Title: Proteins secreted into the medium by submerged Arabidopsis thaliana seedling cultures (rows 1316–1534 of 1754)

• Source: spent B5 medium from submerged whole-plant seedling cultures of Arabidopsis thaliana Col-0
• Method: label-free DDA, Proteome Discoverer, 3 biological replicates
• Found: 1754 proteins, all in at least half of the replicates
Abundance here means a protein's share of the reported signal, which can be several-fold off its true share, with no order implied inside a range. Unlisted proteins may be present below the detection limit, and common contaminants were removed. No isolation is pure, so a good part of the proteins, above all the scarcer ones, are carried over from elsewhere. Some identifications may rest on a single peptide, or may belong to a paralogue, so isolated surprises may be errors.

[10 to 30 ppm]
• Probable LRR receptor-like serine/threonine-protein kinase At1g51820 (At1g51820)	known location: membrane
• Probable LRR receptor-like serine/threonine-protein kinase At1g67720 (At1g67720)	known location: membrane
• Glucan endo-1,3-beta-glucosidase 4 (At3g13560)	known location: cell membrane
• GDSL esterase/lipase At3g48460 (At3g48460)	known location: secreted
• TRAF-like family protein (At5g26280)
• Glycosyl hydrolase family 17 protein (At5g42720)
• Nucleotide-diphospho-sugar transferase family protein (At5g44820)
• Zn-dependent exopeptidases superfamily protein (AT5G60160.1)
• Galactose mutarotase-like superfamily protein (At5g66530)
• Embryo-specific protein ATS3A (ATS3A)	known location: secreted
• Probable calcium-binding protein CML21 (CML21)
• 10 kDa chaperonin 2, chloroplastic (CPN10-2)	known location: plastid and chloroplast
• Beta-fructofuranosidase, insoluble isoenzyme CWINV1 (CWINV1)	known location: secreted and extracellular space
• Early nodulin-like protein 15 (ENODL15)	known location: cell membrane
• D-glycerate 3-kinase, chloroplastic (GLYK)	known location: plastid and chloroplast
• Phospholipid hydroperoxide glutathione peroxidase 1, chloroplastic (GPX1)	known location: plastid and chloroplast
• ATP phosphoribosyltransferase 1, chloroplastic (HISN1A)	known location: plastid and chloroplast
• Deaminated glutathione amidase, chloroplastic/cytosolic (NLP2)	known location: plastid and chloroplast
• Photosystem I reaction center subunit XI, chloroplastic (PSAL)	known location: plastid and chloroplast
• Beta-ureidopropionase (PYD3)	known location: cytoplasm
• 26S proteasome non-ATPase regulatory subunit 3 homolog A (RPN3A)
• Large ribosomal subunit protein P1z (RPP1B)
• Small ribosomal subunit protein eS25x (RPS25D)
• UDP-glycosyltransferase 71C2 (UGT71C2)

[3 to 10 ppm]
• ATP-citrate synthase beta chain protein 2 (ACLB-2)	known location: cytoplasm and cytosol
• ACT domain-containing protein ACR11 (ACR11)	known location: plastid and chloroplast
• Alcohol dehydrogenase class-P (ADH1)	known location: cytoplasm
• ADP-ribosylation factor GTPase-activating protein AGD7 (AGD7)	known location: Golgi
• Anaerobic nitrite reductase AHB1 (AHB1)	known location: cytoplasm and nucleus
• Anaerobic nitrite reductase AHB2 (AHB2)	known location: cytoplasm and nucleus
• Aspartokinase 2, chloroplastic (AK2)	known location: plastid and chloroplast
• Delta-1-pyrroline-5-carboxylate dehydrogenase 12A1, mitochondrial (ALDH12A1)	known location: mitochondrion
• Aldehyde dehydrogenase family 2 member B4, mitochondrial (ALDH2B4)	known location: mitochondrion
• Methylmalonate-semialdehyde dehydrogenase [acylating], mitochondrial (ALDH6B2)	known location: mitochondrion
• THO complex subunit 4C (ALY3)	known location: nucleus and nucleoplasm
• Alpha-amylase 3, chloroplastic (AMY3)	known location: plastid and chloroplast
• NADPH-dependent alkenal/one oxidoreductase, chloroplastic (AOR)	known location: plastid and chloroplast
• ATP sulfurylase 1, chloroplastic (APS1)	known location: plastid and chloroplast
• BSD domain-containing protein (At1g03350)
• Probable pectate lyase 1 (At1g04680)
• Ubiquitin-like modifier-activating enzyme 5 (At1g05350)
• Leucine--tRNA ligase, cytoplasmic (At1g09620)	known location: cytoplasm and cytosol
• Gibberellin-regulated family protein (At1g10588)
• Pathogenesis-related thaumatin superfamily protein (At1g19320)
• unknown protein (At1g21065)
• triacylglycerol lipase-like 1 (AT1G45201.1)
• Transducin/WD40 repeat-like superfamily protein (At1g52730)
• Calcium-binding EF hand family protein (At1g54530)
• Probable nucleoredoxin 1 (At1g60420)
• Putative WEB family protein At1g65010, chloroplastic (At1g65010)	known location: plastid and chloroplast
• Nascent polypeptide-associated complex subunit beta (At1g73230)
• Eukaryotic aspartyl protease family protein (At2g03200)
• O-Glycosyl hydrolases family 17 protein (At2g16230)
• Damage-control phosphatase At2g17340 (At2g17340)
• NADH dehydrogenase [ubiquinone] 1 alpha subcomplex subunit 9, mitochondrial (At2g20360)	known location: mitochondrion
• Serpin-Z10 (At2g25240)
• GDSL esterase/lipase At2g30220 (At2g30220)	known location: secreted
• RNA-binding (RRM/RBD/RNP motifs) family protein (At2g33410)
• Nodulin-like / Major Facilitator Superfamily protein (At2g34350)
• Protein of unknown function, DUF642 (AT2G34510.1)
• RNA-binding (RRM/RBD/RNP motifs) family protein (At2g35410)
• NPL4-like protein 2 (At2g47970)
• Thioredoxin F1, chloroplastic (At3g02730)	known location: plastid and chloroplast
• Germin-like protein subfamily 1 member 7 (At3g05950)	known location: secreted and extracellular space
• wound-responsive protein-related (At3g07230)
• Aha1 domain-containing protein (At3g12050)
• Dihydrolipoyllysine-residue acetyltransferase component 2 of pyruvate dehydrogenase complex, mitochondrial (At3g13930)	known location: mitochondrion
• GDSL esterase/lipase At3g14220 (At3g14220)	known location: secreted
• Protein LURP-one-related 12 (At3g15810)
• Leucine-rich repeat (LRR) family protein (At3g17640)
• Melibiase family protein (At3g26380)
• Putative pectate lyase 11 (At3g27400)
• Thiol protease aleurain-like (At3g45310)	known location: vacuole
• Tetratricopeptide repeat (TPR)-like superfamily protein (At3g53560)
• glycoside hydrolase family 2 protein (At3g54440)
• Cystathionine beta-lyase, chloroplastic (At3g57050)	known location: plastid and chloroplast
• Phosphoglycerate mutase family protein (At3g60440)
• Pectin lyase-like superfamily protein (At3g61490)
• ARM repeat superfamily protein (At3g62530)
• Putative cysteine-rich receptor-like protein kinase At4g11521 (At4g11521)	known location: secreted
• Gamma interferon responsive lysosomal thiol (GILT) reductase family protein (At4g12900)
• RNA-binding (RRM/RBD/RNP motifs) family protein (At4g13860)
• L-Aspartase-like family protein (At4g18440)
• NAD(P)-binding Rossmann-fold superfamily protein (At4g18810)
• Polyketide cyclase/dehydrase and lipid transport superfamily protein (At4g23680)
• Manganese-dependent ADP-ribose/CDP-alcohol diphosphatase (At4g24730)
• Vacuolar-processing enzyme gamma-isozyme (At4g32940)	known location: vacuole and lytic vacuole
• CAP (Cysteine-rich secretory proteins, Antigen 5, and Pathogenesis-related 1 protein) superfamily protein (At4g33730)
• SKU5 similar 15 (AT4G37160.1)
• Co-chaperone GrpE family protein (AT5G17710.2)
• Cupredoxin superfamily protein (At5g26330)
• Uncharacterized protein At5g39570 (At5g39570)
• Pathogenesis-related thaumatin superfamily protein (At5g40020)
• unknown protein (At5g40450)
• Berberine bridge enzyme-like 24 (At5g44380)	known location: secreted and cell wall
• Haloacid dehalogenase-like hydrolase (HAD) superfamily protein (At5g45170)
• Probable protein phosphatase 2C 76 (At5g53140)
• unknown protein (AT5G54870.1)
• Glucan endo-1,3-beta-glucosidase 13 (At5g56590)	known location: secreted and cell wall
• ATP synthase subunit alpha, chloroplastic (atpA)	known location: plastid and chloroplast
• Beta-amylase 3, chloroplastic (BAM3)	known location: plastid and chloroplast
• Beta-galactosidase 5 (BGAL5)	known location: secreted and extracellular space
• Acetyl-coenzyme A carboxylase carboxyl transferase subunit alpha, chloroplastic (CAC3)	known location: plastid and chloroplast
• Cinnamoyl-CoA reductase 1 (CCR1)
• Cytidine deaminase 1 (CDA1)
• Protein CENTRORADIALIS-like (CEN)	known location: cytoplasm
• Alkaline/neutral invertase CINV1 (CINV1)	known location: cytoplasm and cytosol
• Cytokinin dehydrogenase 4 (CKX4)	known location: secreted and extracellular space
• ATP-dependent Clp protease proteolytic subunit 6, chloroplastic (CLPP6)	known location: plastid and chloroplast
• Probable calcium-binding protein CML23 (CML23)
• Cytochrome c oxidase copper chaperone 1 (COX17-1)	known location: mitochondrion
• Calcium-dependent protein kinase 9 (CPK9)	known location: cell membrane
• Cysteine-rich receptor-like protein kinase 8 (CRK8)	known location: membrane
• Chloroplast stem-loop binding protein of 41 kDa a, chloroplastic (CSP41A)	known location: plastid and chloroplast
• Chitinase-like protein 1 (CTL1)	known location: secreted
• Amine oxidase [copper-containing] alpha 2, peroxisomal (CuAOalpha2)	known location: peroxisome
• Amine oxidase [copper-containing] gamma 1 (CuAOgamma1)	known location: secreted and extracellular space
• Protein CURVATURE THYLAKOID 1A, chloroplastic (CURT1A)	known location: plastid and chloroplast
• Peptidyl-prolyl cis-trans isomerase CYP18-2 (CYP18-2)	known location: cytoplasm
• Peptidyl-prolyl cis-trans isomerase CYP19-2 (CYP19-2)	known location: cytoplasm
• Serine/threonine-protein kinase D6PKL2 (D6PKL2)	known location: cell membrane
• Protease Do-like 2, chloroplastic (DEGP2)	known location: plastid and chloroplast
• 3-dehydroquinate synthase, chloroplastic (DHQS)	known location: plastid and chloroplast
• Dirigent protein 6 (DIR6)	known location: secreted and extracellular space
• Dynamin-related protein 3B (DRP3B)	known location: mitochondrion and peroxisome
• Probable serine protease EDA2 (EDA2)	known location: secreted
• Chorismate synthase, chloroplastic (EMB1144)	known location: plastid and chloroplast
• Tyrosine--tRNA ligase, chloroplastic/mitochondrial (EMB2768)	known location: plastid and chloroplast
• Endonuclease 5 (ENDO5)
• Expansin-B3 (EXPB3)	known location: secreted and cell wall
• Fumarylacetoacetase (FAH)
• LRR receptor-like serine/threonine-protein kinase FEI 2 (FEI2)	known location: cell membrane
• ATP-dependent zinc metalloprotease FTSH 2, chloroplastic (FTSH2)	known location: plastid and chloroplast
• Glycerophosphodiester phosphodiesterase GDPDL4 (GDPDL4)	known location: cell membrane
• GLABRA2 expression modulator (GEM)
• Gamma-interferon-responsive lysosomal thiol protein (GILT)	known location: secreted and lysosome
• Glutaredoxin-C4 (GRXC4)	known location: cytoplasm
• Glutathione S-transferase U27 (GSTU27)	known location: cytoplasm and cytosol
• Glutathione S-transferase U5 (GSTU5)	known location: cytoplasm and cytosol
• Delta-aminolevulinic acid dehydratase 1, chloroplastic (HEMB1)	known location: plastid and chloroplast
• Porphobilinogen deaminase, chloroplastic (HEMC)	known location: plastid and chloroplast
• Bifunctional phosphatase IMPL2, chloroplastic (HISN7)	known location: plastid and chloroplast
• Hydroxymethylglutaryl-CoA synthase (HMGS)
• Indole-3-glycerol phosphate synthase, chloroplastic (IGPS)	known location: plastid and chloroplast
• Inositol-3-phosphate synthase isozyme 1 (IPS1)	known location: cytoplasm and cytosol
• 2-dehydro-3-deoxyphosphooctonate aldolase 1 (KDSA1)	known location: cytoplasm
• Calcium-binding protein KIC (KIC)
• Stress-induced protein KIN2 (KIN2)
• Photosystem I chlorophyll a/b-binding protein 2, chloroplastic (LHCA2)	known location: plastid and chloroplast
• Chlorophyll a-b binding protein CP29.2, chloroplastic (LHCB4.2)	known location: plastid and chloroplast
• Sm-like protein LSM8 (LSM8)	known location: nucleus
• Methylesterase 3 (MES3)
• Mitochondrial phosphate carrier protein 3, mitochondrial (MPT3)	known location: mitochondrion
• Protein MANNAN SYNTHESIS-RELATED 2 (MSR2)	known location: Golgi
• Methylenetetrahydrofolate reductase (NADH) 2 (MTHFR2)
• NADP-dependent malic enzyme 4, chloroplastic (NADP-ME4)	known location: plastid and chloroplast
• Small ribosomal subunit protein uS11m (NFD3)	known location: mitochondrion
• Phosphoethanolamine N-methyltransferase 2 (NMT2)	known location: cytoplasm
• Vesicle-fusing ATPase (NSF)	known location: cytoplasm
• Nudix hydrolase 7 (NUDT7)	known location: nucleus and cytoplasm
• Flavone 3'-O-methyltransferase 1 (OMT1)	known location: cytoplasm and nucleus
• OVARIAN TUMOR DOMAIN-containing deubiquitinating enzyme 2 (OTU2)
• Phosphoenolpyruvate carboxykinase (ATP) 1 (PCK1)	known location: cytoplasm
• Aspartic proteinase PCS1 (PCS1)	known location: endoplasmic reticulum
• Pyridoxal 5'-phosphate synthase-like subunit PDX1.2 (PDX12)	known location: cytoplasm
• Peroxidase 37 (PER37)	known location: secreted and vacuole
• Peroxidase 4 (PER4)	known location: secreted
• Cytochrome b6-f complex iron-sulfur subunit, chloroplastic (petC)	known location: plastid and chloroplast
• Plastocyanin minor isoform, chloroplastic (PETE)	known location: plastid and chloroplast
• Polygalacturonase 1 beta-like protein 3 (PGL3)	known location: secreted and extracellular space
• Phosphoglycolate phosphatase 2 (PGLP2)
• Polyribonucleotide nucleotidyltransferase 1, chloroplastic (PNP1)	known location: plastid and chloroplast
• Photosynthetic NDH subunit of lumenal location 5, chloroplastic (PNSL5)	known location: plastid and chloroplast
• Gamma-aminobutyrate transaminase POP2, mitochondrial (POP2)	known location: mitochondrion
• PsbP-like protein 1, chloroplastic (PPL1)	known location: plastid and chloroplast
• Pyridoxine/pyridoxamine 5'-phosphate oxidase 1, chloroplastic (PPOX1)	known location: plastid and chloroplast
• Proline-rich protein 3 (PRP3)	known location: secreted and cell wall
• Photosystem II 22 kDa protein, chloroplastic (PSBS)	known location: plastid and chloroplast
• Ras-related protein RABA4a (RABA4A)	known location: cell membrane
• Polyadenylate-binding protein RBP47A (RBP47A)	known location: nucleus and cytoplasmic granule
• Trifunctional UDP-glucose 4,6-dehydratase/UDP-4-keto-6-deoxy-D-glucose 3,5-epimerase/UDP-4-keto-L-rhamnose-reductase RHM1 (RHM1)	known location: cytoplasm and cytosol
• Protein RISC-INTERACTING CLEARING 3'-5' EXORIBONUCLEASE 1 (RICE1)	known location: cytoplasm
• Cytochrome b5 domain-containing protein RLF (RLF)	known location: cytoplasm and cytosol
• Large ribosomal subunit protein eL33y (RPL35AC)
• Large ribosomal subunit protein uL18y (RPL5B)	known location: cytoplasm and nucleus
• Large ribosomal subunit protein eL8y (RPL7AB)
• Large ribosomal subunit protein uL30w (RPL7D)
• 26S proteasome non-ATPase regulatory subunit 7 homolog A (RPN8A)
• Large ribosomal subunit protein P2z (RPP2A)
• Small ribosomal subunit protein eS12y (RPS12C)
• Small ribosomal subunit protein eS24y (RPS24B)
• Small ribosomal subunit protein eS27w (RPS27D)
• Small ribosomal subunit protein eS7z (RPS7A)
• Senescence-associated protein 13 (SAG13)
• Small COPII coat GTPase SAR1B (SAR1B)	known location: endoplasmic reticulum and Golgi
• 1,4-alpha-glucan-branching enzyme 2-1, chloroplastic/amyloplastic (SBE2.1)	known location: plastid and chloroplast
• Subtilisin-like protease SBT1.6 (SBT1.6)
• Subtilisin-like protease SBT3.14 (SBT3.14)	known location: secreted
• Serine carboxypeptidase-like 35 (SCPL35)	known location: secreted
• Serine carboxypeptidase-like 42 (SCPL42)	known location: secreted
• Sorbitol dehydrogenase (SDH)	known location: mitochondrion and cell membrane
• Protein transport protein SEC31 homolog B (SEC31B)	known location: Golgi and endoplasmic reticulum
• Serine hydroxymethyltransferase 3, chloroplastic (SHM3)	known location: plastid and chloroplast
• Sucrose-phosphate synthase 1 (SPS1)
• Putative elongation factor TypA-like SVR3, chloroplastic (SVR3)	known location: plastid and chloroplast
• Asparagine--tRNA ligase, cytoplasmic 1 (SYNC1)	known location: cytoplasm and cytosol
• Protein trichome birefringence-like 15 (TBL15)	known location: membrane
• Thiamine thiazole synthase, chloroplastic (THI1)	known location: plastid and chloroplast
• Eukaryotic translation initiation factor 3 subunit K (TIF3K1)	known location: cytoplasm
• Serine/threonine-protein kinase TOR (TOR)	known location: cytoplasm and nucleus
• Ubiquitin-conjugating enzyme E2 1 (UBC1)
• Ubiquitin-conjugating enzyme E2 28 (UBC28)
• Ubiquitin C-terminal hydrolase 13 (UBP13)
• Ultraviolet-B receptor UVR8 (UVR8)	known location: nucleus and cytoplasm
• UDP-glucuronic acid decarboxylase 6 (UXS6)	known location: cytoplasm
• V-type proton ATPase subunit c4 (VHA-c4)	known location: vacuole
• V-type proton ATPase subunit F (VHA-F)	known location: vacuole
• V-type proton ATPase subunit G2 (VHA-G2)	known location: vacuole
• Xylose isomerase (XYLA)